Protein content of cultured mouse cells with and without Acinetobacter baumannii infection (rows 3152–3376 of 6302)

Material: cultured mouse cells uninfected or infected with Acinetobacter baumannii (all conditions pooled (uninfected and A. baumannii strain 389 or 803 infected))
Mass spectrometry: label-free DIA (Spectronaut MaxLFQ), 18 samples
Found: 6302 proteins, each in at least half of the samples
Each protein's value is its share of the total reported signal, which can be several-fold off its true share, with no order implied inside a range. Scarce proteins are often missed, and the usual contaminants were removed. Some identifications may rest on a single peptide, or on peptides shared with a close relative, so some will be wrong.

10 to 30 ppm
gene	description
Abcb7	Iron-sulfur clusters transporter ABCB7, mitochondrial
Abhd5	1-acylglycerol-3-phosphate O-acyltransferase ABHD5
Acad8	Isobutyryl-CoA dehydrogenase, mitochondrial
Adam10	Disintegrin and metalloproteinase domain-containing protein 10
Ado	2-aminoethanethiol dioxygenase
Afg3l1	Mitochondrial inner membrane m-AAA protease component AFG3L1
Aga	N(4)-(beta-N-acetylglucosaminyl)-L-asparaginase
Agpat1	1-acyl-sn-glycerol-3-phosphate acyltransferase alpha
Agpat4	1-acyl-sn-glycerol-3-phosphate acyltransferase delta
Ahctf1	Protein ELYS
Ahsa2	Activator of 90 kDa heat shock protein ATPase homolog 2
Akap10	A-kinase anchor protein 10, mitochondrial
Akap8	A-kinase anchor protein 8
Alg1	Chitobiosyldiphosphodolichol beta-mannosyltransferase
Arhgap10	Rho GTPase-activating protein 10
Arid3a	AT-rich interactive domain-containing protein 3A
Armc1	Armadillo repeat-containing protein 1
Armc10	Armadillo repeat-containing protein 10
As3mt	Arsenite methyltransferase
Atg16l1	Autophagy-related protein 16-1
Atg5	Autophagy protein 5
Aurkb	Aurora kinase B
Bag1	BAG family molecular chaperone regulator 1
Brd2	Bromodomain-containing protein 2
Cbr3	Carbonyl reductase [NADPH] 3
Cc2d1a	Coiled-coil and C2 domain-containing protein 1A
Cd72	B-cell differentiation antigen CD72
Cdc42bpb	Serine/threonine-protein kinase MRCK beta
Cdk7	Cyclin-dependent kinase 7
Chd1l	Chromodomain-helicase-DNA-binding protein 1-like
Chrac1	Chromatin accessibility complex protein 1
Cisd1	CDGSH iron-sulfur domain-containing protein 1
Clasp2	CLIP-associating protein 2
Clp1	Polyribonucleotide 5'-hydroxyl-kinase Clp1
Clybl	Citramalyl-CoA lyase, mitochondrial
Cnot2	CCR4-NOT transcription complex subunit 2
Cog6	Conserved oligomeric Golgi complex subunit 6
Cops7b	COP9 signalosome complex subunit 7b
Cpped1	Serine/threonine-protein phosphatase CPPED1
Cradd	Death domain-containing protein CRADD
Ctcf	Transcriptional repressor CTCF
Ctdp1	RNA polymerase II subunit A C-terminal domain phosphatase
Ctr9	RNA polymerase-associated protein CTR9 homolog
Cul5	Cullin-5
Cwf19l1	CWF19-like protein 1
Cxcl2	C-X-C motif chemokine 2
Daglb	Diacylglycerol lipase-beta
Dcaf7	DDB1- and CUL4-associated factor 7
Dcp1a	mRNA-decapping enzyme 1A
Dcxr	L-xylulose reductase
Ddx41	Probable ATP-dependent RNA helicase DDX41
Ddx52	Probable ATP-dependent RNA helicase DDX52
Decr2	Peroxisomal 2,4-dienoyl-CoA reductase [(3E)-enoyl-CoA-producing]
Def6	Differentially expressed in FDCP 6
Dhrs7	Dehydrogenase/reductase SDR family member 7
Dicer1	Endoribonuclease Dicer
Dis3l2	DIS3-like exonuclease 2
Dlgap5	Disks large-associated protein 5
Dna2	DNA replication ATP-dependent helicase/nuclease DNA2
Dock11	Dedicator of cytokinesis protein 11
Echdc1	Ethylmalonyl-CoA decarboxylase
Eci2	Enoyl-CoA delta isomerase 2
Elp2	Elongator complex protein 2
Eogt	EGF domain-specific O-linked N-acetylglucosamine transferase
Ercc6l	DNA excision repair protein ERCC-6-like
Ergic2	Endoplasmic reticulum-Golgi intermediate compartment protein 2
Esyt2	Extended synaptotagmin-2
Fam91a1	Protein FAM91A1
Fcgr4	Low affinity immunoglobulin gamma Fc region receptor III-A
Fdxr	NADPH:adrenodoxin oxidoreductase, mitochondrial
Fech	Ferrochelatase, mitochondrial
Fuom	Fucose mutarotase
Ghitm	Growth hormone-inducible transmembrane protein
Gins3	DNA replication complex GINS protein PSF3
Gmpr	GMP reductase 1
Golga7	Golgin subfamily A member 7
Gorasp2	Golgi reassembly-stacking protein 2
Gpatch11	G patch domain-containing protein 11
Gripap1	GRIP1-associated protein 1
Gsk3b	Glycogen synthase kinase-3 beta
Gtf3c1	General transcription factor 3C polypeptide 1
Hacd2	Very-long-chain (3R)-3-hydroxyacyl-CoA dehydratase 2
Hddc3	Guanosine-3',5'-bis(diphosphate) 3'-pyrophosphohydrolase MESH1
Ifi203	Interferon activated gene 203
Ikbkg	NF-kappa-B essential modulator
Inpp5b	Type II inositol 1,4,5-trisphosphate 5-phosphatase
Ints1	Integrator complex subunit 1
Ipo8	Importin-8
Isy1	Pre-mRNA-splicing factor ISY1 homolog
Iws1	Protein IWS1 homolog
Jmjd6	Bifunctional arginine demethylase and lysyl-hydroxylase JMJD6
Kat7	Histone acetyltransferase KAT7
Kif21b	Kinesin family member 21B
Krr1	KRR1 small subunit processome component homolog
Lacc1	Purine nucleoside phosphorylase LACC1
Ldlrap1	Low density lipoprotein receptor adapter protein 1
Leo1	RNA polymerase-associated protein LEO1
Lin7c	Protein lin-7 homolog C
Lrch3	DISP complex protein LRCH3
Lsg1	Large subunit GTPase 1 homolog
Ltn1	E3 ubiquitin-protein ligase listerin
Lypla2	Acyl-protein thioesterase 2
Man2c1	Alpha-mannosidase 2C1
Mapk10	Mitogen-activated protein kinase 10
Mcat	Malonyl-CoA-acyl carrier protein transacylase, mitochondrial
Mdc1	Mediator of DNA damage checkpoint protein 1
Mgrn1	E3 ubiquitin-protein ligase MGRN1
Micall2	MICAL-like protein 2
Milr1	Allergin-1
Mkln1	Muskelin
Mon2	Protein MON2 homolog
Morf4l2	Mortality factor 4-like protein 2
Mrpl35	Large ribosomal subunit protein bL35m
Mrpl41	Large ribosomal subunit protein mL41
Mrpl49	Large ribosomal subunit protein mL49
Mrpl53	Large ribosomal subunit protein mL53
Mrps10	Small ribosomal subunit protein uS10m
Mrps18b	Small ribosomal subunit protein mS40
Mrps6	Small ribosomal subunit protein bS6m
Mvb12a	Multivesicular body subunit 12A
Nat2	Arylamine N-acetyltransferase 2
Naxd	ATP-dependent (S)-NAD(P)H-hydrate dehydratase
Ncoa3	Nuclear receptor coactivator 3
Nelfa	Negative elongation factor A
Nhlrc2	NHL repeat-containing protein 2
Nln	Neurolysin, mitochondrial
Noc4l	Nucleolar complex protein 4 homolog
Nol10	Nucleolar protein 10
Nrbp1	Nuclear receptor-binding protein
Nudt16	U8 snoRNA-decapping enzyme
Nup85	Nuclear pore complex protein Nup85
Odr4	Protein odr-4 homolog
Otud4	OTU domain-containing protein 4
Ovca2	Esterase OVCA2
Pdf	Peptide deformylase, mitochondrial
Peak1	Inactive tyrosine-protein kinase PEAK1
Pf4	Platelet factor 4
Pgs1	CDP-diacylglycerol--glycerol-3-phosphate 3-phosphatidyltransferase, mitochondrial
Phax	Phosphorylated adapter RNA export protein
Pi4k2a	Phosphatidylinositol 4-kinase type 2-alpha
Piezo1	Piezo-type mechanosensitive ion channel component 1
Pigu	Phosphatidylinositol glycan anchor biosynthesis, class U
Pip4k2c	Phosphatidylinositol 5-phosphate 4-kinase type-2 gamma
Plin2	Perilipin-2
Plk1	Serine/threonine-protein kinase PLK1
Plscr3	Phospholipid scramblase 3
Pmm1	Phosphomannomutase 1
Poglut3	Protein O-glucosyltransferase 3
Ppfibp2	Liprin-beta-2
Ppil3	Peptidyl-prolyl cis-trans isomerase-like 3
Ppp1r13l	RelA-associated inhibitor
Ppp1r8	Nuclear inhibitor of protein phosphatase 1
Ppp4r3a	Protein phosphatase 4 regulatory subunit 3A
Prorsd1	Prolyl-tRNA synthetase associated domain-containing protein 1
Ptp4a2	Protein tyrosine phosphatase type IVA 2
Ptpn12	Tyrosine-protein phosphatase non-receptor type 12
Ptpro	Receptor-type tyrosine-protein phosphatase O
Qprt	Nicotinate-nucleotide pyrophosphorylase [carboxylating]
Racgap1	Rac GTPase-activating protein 1
Raph1	Ras association (RalGDS/AF-6) and pleckstrin homology domains 1
Retreg3	Reticulophagy regulator 3
Rnaset2a/Rnaset2b	Ribonuclease T2-A
Rnf2	E3 ubiquitin-protein ligase RING2
RO60	RNA-binding protein Ro60
Rock2	Rho-associated protein kinase 2
Rps19bp1	Active regulator of SIRT1
Rps6kb1	Ribosomal protein S6 kinase beta-1
Rrp7a	Ribosomal RNA-processing protein 7 homolog A
Rsad2	S-adenosylmethionine-dependent nucleotide dehydratase RSAD2
Rsf1	Remodeling and spacing factor 1
Rsl24d1	Probable ribosome biogenesis protein RLP24
Sash1	SAM and SH3 domain containing 1
Scaf11	SR-related CTD-associated factor 11
Sdhc	Succinate dehydrogenase cytochrome b560 subunit, mitochondrial
Sestd1	SEC14 domain and spectrin repeat-containing protein 1
Slc27a1	Long-chain fatty acid transport protein 1
Slc38a2	Sodium-coupled neutral amino acid symporter 2
Slc6a12	Sodium- and chloride-dependent betaine transporter
Slc7a1	High affinity cationic amino acid transporter 1
Snx15	Sorting nexin-15
Snx20	Sorting nexin-20
Spast	Spastin
Specc1	Cytospin-B
Spryd4	SPRY domain-containing protein 4
Stk38l	Serine/threonine-protein kinase 38-like
Stx3	Syntaxin-3
Stx4	Syntaxin-4
Tacc3	Transforming acidic coiled-coil-containing protein 3
Tbc1d1	TBC1 domain family member 1
Tbc1d10b	TBC1 domain family member 10B
Tbc1d23	TBC1 domain family member 23
Tgfb1	Transforming growth factor beta-1 proprotein
Them6	Protein THEM6
Thrap3	Thyroid hormone receptor-associated protein 3
Tk1	Thymidine kinase, cytosolic
Tmed1	Transmembrane emp24 domain-containing protein 1
Tmem115	Transmembrane protein 115
Tmem160	Transmembrane protein 160
Tmem209	Transmembrane protein 209
Tnf	Tumor necrosis factor
Tnip1	TNFAIP3-interacting protein 1
Tram1	Translocating chain-associated membrane protein 1
Trio	Triple functional domain protein
Trmt1l	tRNA (guanine(27)-N(2))-dimethyltransferase
Ugdh	UDP-glucose 6-dehydrogenase
Uhrf2	E3 ubiquitin-protein ligase UHRF2
Usp24	Ubiquitin carboxyl-terminal hydrolase 24
Uxt	Protein UXT
Vma12	Vacuolar ATPase assembly protein VMA12
Washc3	WASH complex subunit 3
Wdfy2	WD repeat and FYVE domain-containing protein 2
Wdhd1	WD repeat and HMG-box DNA-binding protein 1
Wdr3	WD repeat-containing protein 3
Wdr5	WD repeat-containing protein 5
Wdr75	WD repeat-containing protein 75
Xpo7	Exportin-7
Xrcc1	DNA repair protein XRCC1
Yipf3	Protein YIPF3
Ylpm1	YLP motif containing 1
Ypel5	Protein yippee-like 5
Zc3h4	Zinc finger CCCH domain-containing protein 4
Zc3hc1	Zinc finger C3HC-type protein 1
Zeb2	Zinc finger E-box-binding homeobox 2
Zranb2	Zinc finger Ran-binding domain-containing protein 2
Zswim8	Zinc finger SWIM domain-containing protein 8